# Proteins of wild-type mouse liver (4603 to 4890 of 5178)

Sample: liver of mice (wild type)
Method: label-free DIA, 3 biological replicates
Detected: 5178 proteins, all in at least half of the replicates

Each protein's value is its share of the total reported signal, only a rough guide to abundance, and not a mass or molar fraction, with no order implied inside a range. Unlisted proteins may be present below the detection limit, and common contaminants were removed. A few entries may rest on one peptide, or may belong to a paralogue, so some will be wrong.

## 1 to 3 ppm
Abcc9 ATP-binding cassette sub-family C member 9 [P70170]
Abcd4 Lysosomal cobalamin transporter ABCD4 [O89016]
Abcg5 ATP-binding cassette sub-family G member 5 [Q99PE8]
Abcg8 ATP-binding cassette sub-family G member 8 [Q9DBM0]
Abhd17b Alpha/beta hydrolase domain-containing protein 17B [Q7M759]
Abhd2 Monoacylglycerol lipase ABHD2 [Q9QXM0]
Acbd6 Acyl-CoA-binding domain-containing protein 6 [Q9D061]
Adat1 tRNA-specific adenosine deaminase 1 [Q9JHI2]
Aftph Aftiphilin [Q80WT5]
Alg1 Chitobiosyldiphosphodolichol beta-mannosyltransferase [Q921Q3]
Alg3 Dol-P-Man:Man(5)GlcNAc(2)-PP-Dol alpha-1,3-mannosyltransferase [Q8K2A8]
Alg9 Alpha-1,2-mannosyltransferase ALG9 [Q8VDI9]
Ank1 Ankyrin-1 [Q02357]
Ankmy2 Ankyrin repeat and MYND domain-containing protein 2 [Q3TPE9]
Ankrd49 Ankyrin repeat domain-containing protein 49 [Q8VE42]
Ap5z1 AP-5 complex subunit zeta-1 [Q3U829]
Appl2 DCC-interacting protein 13-beta [Q8K3G9]
Arhgap18 Rho GTPase-activating protein 18 [Q8K0Q5]
Arhgap45 Rho GTPase-activating protein 45 [Q3TBD2]
Arl15 ADP-ribosylation factor-like protein 15 [Q8BGR6]
Arl5a ADP-ribosylation factor-like protein 5A [Q80ZU0]
Atg2a Autophagy-related protein 2 homolog A [Q6P4T0]
Atp7b Copper-transporting ATPase 2 [Q64446]
Atrn Attractin [Q9WU60]
Atrx Transcriptional regulator ATRX [Q61687]
Bcam Basal cell adhesion molecule [Q9R069]
Bcar1 Breast cancer anti-estrogen resistance protein 1 [Q61140]
Bcat2 Branched-chain-amino-acid aminotransferase, mitochondrial [O35855]
Becn1 Beclin-1 [O88597]
Bloc1s5 Biogenesis of lysosome-related organelles complex 1 subunit 5 [Q8R015]
Bnip3l BCL2/adenovirus E1B 19 kDa protein-interacting protein 3-like [Q9Z2F7]
Bop1 Ribosome biogenesis protein BOP1 [P97452]
C1qa Complement C1q subcomponent subunit A [P98086]
C1qc Complement C1q subcomponent subunit C [Q02105]
C2 Complement C2 [P21180]
Cactin Splicing factor Cactin [Q9CS00]
Calcrl Calcitonin gene-related peptide type 1 receptor [Q9R1W5]
Camp Cathelicidin antimicrobial peptide [P51437]
Casp9 Caspase-9 [Q8C3Q9]
Ccdc134 Coiled-coil domain-containing protein 134 [Q8C7V8]
Ccdc86 Coiled-coil domain-containing protein 86 [Q9JJ89]
Cd14 Monocyte differentiation antigen CD14 [P10810]
Cd151 CD151 antigen [O35566]
Cdc16 Cell division cycle protein 16 homolog [Q8R349]
Cdc34 Ubiquitin-conjugating enzyme E2 R1 [Q8CFI2]
Cdh5 Cadherin-5 [P55284]
Cdk18 Cyclin-dependent kinase 18 [Q04899]
Cdk9 Cyclin-dependent kinase 9 [Q99J95]
Cdkn1b Cyclin-dependent kinase inhibitor 1B [P46414]
Cdkn2c Cyclin-dependent kinase 4 inhibitor C [Q60772]
Chchd7 Coiled-coil-helix-coiled-coil-helix domain-containing protein 7 [Q8K2Q5]
Ckm/Ckb Creatine kinase M-type [P07310]
Clasp2 CLIP-associating protein 2 [Q8BRT1]
Cox11 Cytochrome c oxidase assembly protein COX11, mitochondrial [Q6P8I6]
Cpd Carboxypeptidase D [O89001]
Cpsf4 Cleavage and polyadenylation specificity factor subunit 4 [Q8BQZ5]
Cradd Death domain-containing protein CRADD [O88843]
Crbn Protein cereblon [Q8C7D2]
Crlf3 Cytokine receptor-like factor 3 [Q9Z2L7]
Csnk1g3 Casein kinase I isoform gamma-3 [Q8C4X2]
Ctbp2 C-terminal-binding protein 2 [P56546]
Ctdp1 RNA polymerase II subunit A C-terminal domain phosphatase [Q7TSG2]
Ctps2 CTP synthase 2 [P70303]
Ctu2 Cytoplasmic tRNA 2-thiolation protein 2 [Q3U308]
Cygb Cytoglobin [Q9CX80]
Dbr1 Lariat debranching enzyme [Q923B1]
Dcaf1 DDB1- and CUL4-associated factor 1 [Q80TR8]
Ddx27 Probable ATP-dependent RNA helicase DDX27 [Q921N6]
Ddx51 ATP-dependent RNA helicase DDX51 [Q6P9R1]
Diablo Diablo IAP-binding mitochondrial protein [Q9JIQ3]
Dnajb9 DnaJ homolog subfamily B member 9 [Q9QYI6]
Dnajc16 DnaJ homolog subfamily C member 16 [Q80TN4]
Dolk Dolichol kinase [Q8R2Y3]
Dph1 2-(3-amino-3-carboxypropyl)histidine synthase subunit 1 [Q5NCQ5]
Dtnbp1 Dysbindin [Q91WZ8]
Dus3l tRNA-dihydrouridine(47) synthase [NAD(P)(+)]-like [Q91XI1]
Ear2 Eosinophil cationic protein 2 [P97425]
Elmod2 ELMO domain-containing protein 2 [Q8BGF6]
Emg1 Ribosomal RNA small subunit methyltransferase NEP1 [O35130]
Epb41l1 Band 4.1-like protein 1 [Q9Z2H5]
Epha2 Ephrin type-A receptor 2 [Q03145]
Epn2 Epsin-2 [Q8CHU3]
Exoc6 Exocyst complex component 6 [Q8R313]
Exosc3 Exosome complex component RRP40 [Q7TQK4]
F11 Coagulation factor XI [Q91Y47]
F13b Coagulation factor XIII B chain [Q07968]
F7 Coagulation factor VII [P70375]
F8a1 40-kDa huntingtin-associated protein [Q00558]
Fam3a Protein FAM3A [Q9D8T0]
Fas Tumor necrosis factor receptor superfamily member 6 [P25446]
Fhod1 FH1/FH2 domain-containing protein 1 [Q6P9Q4]
Fnbp1 Formin-binding protein 1 [Q80TY0]
Foxk1 Forkhead box protein K1 [P42128]
Fundc1 FUN14 domain-containing protein 1 [Q9DB70]
Fzd7 Frizzled-7 [Q61090]
Gabpa GA-binding protein alpha chain [Q00422]
Galnt1 Polypeptide N-acetylgalactosaminyltransferase 1 [O08912]
Gatad2b Transcriptional repressor p66-beta [Q8VHR5]
Gba2 Non-lysosomal glucosylceramidase [Q69ZF3]
Gcgr Glucagon receptor [Q61606]
Gemin5 Gem-associated protein 5 [Q8BX17]
Ggh Gamma-glutamyl hydrolase [Q9Z0L8]
Glb1l Beta-galactosidase-1-like protein [Q8VC60]
Glipr2 Golgi-associated plant pathogenesis-related protein 1 [Q9CYL5]
Glmn Glomulin [Q8BZM1]
Gnl3 Guanine nucleotide-binding protein-like 3 [Q8CI11]
Golga4 Golgin subfamily A member 4 [Q91VW5]
Golga7/GOLGA7B Golgin subfamily A member 7 [Q91W53]
Golt1b Vesicle transport protein GOT1B [Q9CR60]
Gpat3 Glycerol-3-phosphate acyltransferase 3 [Q8C0N2]
Gpr39 G-protein coupled receptor 39 [Q5U431]
Gtf2b Transcription initiation factor IIB [P62915]
Gys1 Glycogen [starch] synthase, muscle [Q9Z1E4]
Hgfac Hepatocyte growth factor activator serine protease [Q9R098]
Hspa12b Heat shock 70 kDa protein 12B [Q9CZJ2]
Htt Huntingtin [P42859]
Ifi211/Ifi204 Interferon-activable protein 211 [P0DOV1]
Ifit2 Interferon-induced protein with tetratricopeptide repeats 2 [Q64112]
Igf1 Insulin-like growth factor 1 [P05017]
Inpp5d Phosphatidylinositol 3,4,5-trisphosphate 5-phosphatase 1 [Q9ES52]
Insig2 Insulin-induced gene 2 protein [Q91WG1]
Ints10 Integrator complex subunit 10 [Q8K2A7]
Ints14 Integrator complex subunit 14 [Q8R3P6]
Ints9 Integrator complex subunit 9 [Q8K114]
Ip6k1 Inositol hexakisphosphate kinase 1 [Q6PD10]
Ipo11 Importin-11 [Q8K2V6]
Ipo8/Ipo7 Importin-8 [Q7TMY7]
Itgb3 Integrin beta-3 [O54890]
Iws1 Protein IWS1 homolog [Q8C1D8]
Klhdc4 Kelch domain-containing protein 4 [Q921I2]
Lamc1 Laminin subunit gamma-1 [P02468]
Lig3 DNA ligase 3 [P97386]
Lpin2 Phosphatidate phosphatase LPIN2 [Q99PI5]
Lrrc41 Leucine-rich repeat-containing protein 41 [Q8K1C9]
Lrsam1 E3 ubiquitin-protein ligase LRSAM1 [Q80ZI6]
Mad1l1 Mitotic spindle assembly checkpoint protein MAD1 [Q9WTX8]
Maea E3 ubiquitin-protein transferase MAEA [Q4VC33]
Man1b1 Endoplasmic reticulum mannosyl-oligosaccharide 1,2-alpha-mannosidase [A2AJ15]
Map4k4 Mitogen-activated protein kinase kinase kinase kinase 4 [P97820]
Mars2 Methionine--tRNA ligase, mitochondrial [Q499X9]
Mbd3 Methyl-CpG-binding domain protein 3 [Q9Z2D8]
Mcmbp Mini-chromosome maintenance complex-binding protein [Q8R3C0]
Mcur1 Mitochondrial calcium uniporter regulator 1 [Q9CXD6]
Metap1d Methionine aminopeptidase 1D, mitochondrial [Q9CPW9]
Mettl16 RNA N(6)-adenosine-methyltransferase METTL16 [Q9CQG2]
Mff Mitochondrial fission factor [Q6PCP5]
Mfsd1 Lysosomal dipeptide transporter MFSD1 [Q9DC37]
Micu2 Calcium uptake protein 2, mitochondrial [Q8CD10]
Mink1 Misshapen-like kinase 1 [Q9JM52]
Mkln1 Muskelin [O89050]
Mndal/Ifi204 Myeloid cell nuclear differentiation antigen-like protein [D0QMC3]
Mpp7 MAGUK p55 subfamily member 7 [Q8BVD5]
Mtmr1 Phosphatidylinositol-3-phosphate phosphatase MTMR1 [Q9Z2C4]
Mtr Methionine synthase [A6H5Y3]
Myo5b Unconventional myosin-Vb [P21271]
Ncf4 Neutrophil cytosol factor 4 [P97369]
Nelfcd Negative elongation factor D [Q922L6]
Nelfe Negative elongation factor E [P19426]
Nfkb1 Nuclear factor NF-kappa-B p105 subunit [P25799]
Nfyc Nuclear transcription factor Y subunit gamma [P70353]
Nhsl3 NHS-like protein 3 [A2A7S8]
Nid1 Nidogen-1 [P10493]
Nop9 Nucleolar protein 9 [Q8BMC4]
Notch2 Neurogenic locus notch homolog protein 2 [O35516]
Npr1 Atrial natriuretic peptide receptor 1 [P18293]
Nrf1 Nuclear respiratory factor 1 [Q9WU00]
Nup37 Nucleoporin Nup37 [Q9CWU9]
Oma1 Metalloendopeptidase OMA1, mitochondrial [Q9D8H7]
P01723 Ig lambda-1 chain V region
P01746 Ig heavy chain V region 93G7
P18528 Ig heavy chain V region 6.96
P4ha1 Prolyl 4-hydroxylase subunit alpha-1 [Q60715]
Pard6b/Pard6g Partitioning defective 6 homolog beta [Q9JK83]
Pcid2 PCI domain-containing protein 2 [Q8BFV2]
Pdcd11 Protein RRP5 homolog [Q6NS46]
Pglyrp2 N-acetylmuramoyl-L-alanine amidase [Q8VCS0]
Pgm2l1 Glucose 1,6-bisphosphate synthase [Q8CAA7]
Pgs1 CDP-diacylglycerol--glycerol-3-phosphate 3-phosphatidyltransferase, mitochondrial [Q8BHF7]
Phospho2 Pyridoxal phosphate phosphatase PHOSPHO2 [Q9D9M5]
Pi4k2b Phosphatidylinositol 4-kinase type 2-beta [Q8CBQ5]
Pik3ca Phosphatidylinositol 4,5-bisphosphate 3-kinase catalytic subunit alpha isoform [P42337]
Pkp4 Plakophilin-4 [Q68FH0]
Plekha7 Pleckstrin homology domain-containing family A member 7 [Q3UIL6]
Plekho2 Pleckstrin homology domain-containing family O member 2 [Q8K124]
Plin5 Perilipin-5 [Q8BVZ1]
Pnpla7 Patatin-like phospholipase domain-containing protein 7 [A2AJ88]
Polr2l DNA-directed RNA polymerases I, II, and III subunit RPABC5 [P62876]
Ppic Peptidyl-prolyl cis-trans isomerase C [P30412]
Ppig Peptidyl-prolyl cis-trans isomerase G [A2AR02]
Ppp1r12c Protein phosphatase 1 regulatory subunit 12C [Q3UMT1]
Ppp1r14a Protein phosphatase 1 regulatory subunit 14A [Q91VC7]
Ppp1r8 Nuclear inhibitor of protein phosphatase 1 [Q8R3G1]
Ppp6r2 Serine/threonine-protein phosphatase 6 regulatory subunit 2 [Q8R3Q2]
Pptc7 Protein phosphatase PTC7 homolog [Q6NVE9]
Pros1 Vitamin K-dependent protein S [Q08761]
Prp4k Serine/threonine-protein kinase PRP4 homolog [Q61136]
Pstpip2 Proline-serine-threonine phosphatase-interacting protein 2 [Q99M15]
Ptpn12 Tyrosine-protein phosphatase non-receptor type 12 [P35831]
Ptprj Receptor-type tyrosine-protein phosphatase eta [Q64455]
Q99KU6 Bombesin receptor-activated protein C6orf89 homolog
Q9D937 Uncharacterized protein C11orf98 homolog
Rab12 Ras-related protein Rab-12 [P35283]
Rab3il1 Guanine nucleotide exchange factor for Rab-3A [Q8VDV3]
Rabep2 Rab GTPase-binding effector protein 2 [Q91WG2]
Raf1 RAF proto-oncogene serine/threonine-protein kinase [Q99N57]
Rbm22 Pre-mRNA-splicing factor RBM22 [Q8BHS3]
Rbm27 RNA-binding protein 27 [Q5SFM8]
Rbm7 RNA-binding protein 7 [Q9CQT2]
Renbp N-acylglucosamine 2-epimerase [P82343]
Reps2 RalBP1-associated Eps domain-containing protein 2 [Q80XA6]
Rfc1 Replication factor C subunit 1 [P35601]
Rft1 Man(5)GlcNAc(2)-PP-dolichol translocation protein RFT1 [Q8C3B8]
Riok3 Serine/threonine-protein kinase RIO3 [Q9DBU3]
Ripor1 Rho family-interacting cell polarization regulator 1 [Q68FE6]
Rnf121 E3 ubiquitin ligase Rnf121 [Q8R1Z9]
Rnf123 E3 ubiquitin-protein ligase RNF123 [Q5XPI3]
Rnf214 RING finger protein 214 [Q8BFU3]
Rngtt mRNA-capping enzyme [O55236]
Rpa3 Replication protein A 14 kDa subunit [Q9CQ71]
Rpia Ribose-5-phosphate isomerase [P47968]
Rpl7l1 Large ribosomal subunit protein uL30-like 1 [Q9D8M4]
Rprd1a/Rprd1b Regulation of nuclear pre-mRNA domain-containing protein 1A [Q8VDS4]
Rrp1 Ribosomal RNA processing protein 1 homolog A [P56183]
Rtf2 Replication termination factor 2 [Q99K95]
Rtn1 Reticulon-1 [Q8K0T0]
Saa4 Serum amyloid A-4 protein [P31532]
Scel Sciellin [Q9EQG3]
Selenoh Selenoprotein H [Q3UQA7]
Serinc1 Serine incorporator 1 [Q9QZI8]
Serpina3g Serine protease inhibitor A3G [Q5I2A0]
Serpina3n Serine protease inhibitor A3N [Q91WP6]
Setd6 N-lysine methyltransferase SETD6 [Q9CWY3]
Skap2 Src kinase-associated phosphoprotein 2 [Q3UND0]
Slc22a5 Organic cation/carnitine transporter 2 [Q9Z0E8]
Slc30a1 Proton-coupled zinc antiporter SLC30A1 [Q60738]
Slc35b2 Adenosine 3'-phospho 5'-phosphosulfate transporter 1 [Q91ZN5]
Slc44a1 Choline transporter-like protein 1 [Q6X893]
Slc66a2 Solute carrier family 66 member 2 [Q80XM9]
Sltm SAFB-like transcription modulator [Q8CH25]
Smdt1 Essential MCU regulator, mitochondrial [Q9DB10]
Sptlc2 Serine palmitoyltransferase 2 [P97363]
Srpk1 SRSF protein kinase 1 [O70551]
Stag1 Cohesin subunit SA-1 [Q9D3E6]
Tbc1d2b TBC1 domain family member 2B [Q3U0J8]
Tbk1 Serine/threonine-protein kinase TBK1 [Q9WUN2]
Tcn2 Transcobalamin-2 [O88968]
Tent4b Terminal nucleotidyltransferase 4B [Q68ED3]
Tgtp2/Tgtp1 T-cell-specific guanine nucleotide triphosphate-binding protein 2 [Q3T9E4]
Thoc5 THO complex subunit 5 homolog [Q8BKT7]
Timm10 Mitochondrial import inner membrane translocase subunit Tim10 [P62073]
Tmem176b Transmembrane protein 176B [Q9R1Q6]
Tmem186 Transmembrane protein 186 [Q9CR76]
Tmem223 Transmembrane protein 223 [Q9CQE2]
Tmem63b Mechanosensitive cation channel TMEM63B [Q3TWI9]
Tmem9b Transmembrane protein 9B [Q9JJR8]
Tomm7 Mitochondrial import receptor subunit TOM7 homolog [Q9D173]
Tpcn1 Two pore calcium channel protein 1 [Q9EQJ0]
Tpst2 Protein-tyrosine sulfotransferase 2 [O88856]
Trex1 Three-prime repair exonuclease 1 [Q91XB0]
Trim26 Tripartite motif-containing protein 26 [Q99PN3]
Trmt1l tRNA (guanine(27)-N(2))-dimethyltransferase [A2RSY6]
Trmt6 tRNA (adenine(58)-N(1))-methyltransferase non-catalytic subunit TRM6 [Q8CE96]
Tubb4a Tubulin beta-4A chain [Q9D6F9]
Tubgcp2 Gamma-tubulin complex component 2 [Q921G8]
Txnl4a Thioredoxin-like protein 4A [P83877]
Ubac1 Ubiquitin-associated domain-containing protein 1 [Q8VDI7]
Unc93b1 Protein unc-93 homolog B1 [Q8VCW4]
Upp1 Uridine phosphorylase 1 [P52624]
Upp2 Uridine phosphorylase 2 [Q8CGR7]
Uprt Uracil phosphoribosyltransferase homolog [B1AVZ0]
Utp3 Something about silencing protein 10 [Q9JI13]
Uvrag UV radiation resistance-associated protein [Q8K245]
Vma12 Vacuolar ATPase assembly protein VMA12 [Q5SYH2]
Vmn1r54 Vomeronasal type-1 receptor 54 [Q9EPB8]
Vps41 Vacuolar protein sorting-associated protein 41 homolog [Q5KU39]
Wapl Wings apart-like protein homolog [Q65Z40]
Wars2 Tryptophan--tRNA ligase, mitochondrial [Q9CYK1]
Wdr37 WD repeat-containing protein 37 [Q8CBE3]
Xiap E3 ubiquitin-protein ligase XIAP [Q60989]
Yipf6 Protein YIPF6 [Q8BR70]
Ythdf2 YTH domain-containing family protein 2 [Q91YT7]
Zc3hc1 Zinc finger C3HC-type protein 1 [Q80YV2]
Zcchc8 Zinc finger CCHC domain-containing protein 8 [Q9CYA6]
Zfand1 AN1-type zinc finger protein 1 [Q8BFR6]
Zfp36l1 mRNA decay activator protein ZFP36L1 [P23950]
Zng1 Zinc-regulated GTPase metalloprotein activator 1 [Q8VEH6]
Zranb2 Zinc finger Ran-binding domain-containing protein 2 [Q9R020]
Zyg11b Protein zyg-11 homolog B [Q3UFS0]